Title: ARPN, Basic blue protein in Arabidopsis thaliana [Q8LG89]

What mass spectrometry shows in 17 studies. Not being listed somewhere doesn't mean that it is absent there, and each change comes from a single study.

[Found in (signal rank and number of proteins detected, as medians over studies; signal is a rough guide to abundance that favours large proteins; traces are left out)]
seed	no. 370 of 1400 (3 studies, 330 to 470)
mature pollen	no. 740 of 3700 (1 study)
dry seed	no. 790 of 2800 (1 study)
seedling	no. 1700 of 4900 (5 studies, 1100 to 3800)
leaf	no. 2400 of 4300 (1 study)
whole plant	no. 2500 of 4500 (2 studies)

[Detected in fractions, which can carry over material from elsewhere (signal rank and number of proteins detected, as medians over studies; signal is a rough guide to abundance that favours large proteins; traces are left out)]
rosette, apoplast	no. 130 of 820 (1 study)
leaf apoplast, apoplastic fluid	no. 450 of 1800 (1 study)
seed, monosomes	no. 970 of 6300 (1 study)
leaf apoplast, apoplastic fluid (Arabidopsis thaliana with Albugo laibachii)	no. 580 of 2000 (1 study)

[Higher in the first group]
Cvi-0 vs Col-0, imbibed seeds, monosomal fraction — seeds of Arabidopsis thaliana accession Cvi-0 vs seeds of Arabidopsis thaliana accession Col-0 — 2.6-fold (n=3)
lon1-1 mutant vs wild type Col-0 — 8-day-old dark-grown seedlings of Arabidopsis thaliana — 2-fold (n=3)

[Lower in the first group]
10 mM KNO3 vs 1 mM KNO3, in anac mutant — roots of 11-day-old Arabidopsis thaliana seedlings — 300-fold (n=3)
48 h vs 26 h after imbibition — seeds of Arabidopsis thaliana Col-0 — 1.8-fold (n=3)